## A0A0D9S640 – Transcription termination factor 2, Chlorocebus sabaeus

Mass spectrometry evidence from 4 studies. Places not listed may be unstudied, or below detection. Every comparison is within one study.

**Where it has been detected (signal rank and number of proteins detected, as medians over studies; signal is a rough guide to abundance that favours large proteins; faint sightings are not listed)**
* Vero E6 cells  #1600 of 5100 (2 studies, 1500 to 1700)
* Vero E6 cells (Chlorocebus sabaeus with Severe acute respiratory syndrome coronavirus 2)  #1800 of 4400 (3 studies, 990 to 2800)
* COS-7 cells  #2800 of 7900 (1 study)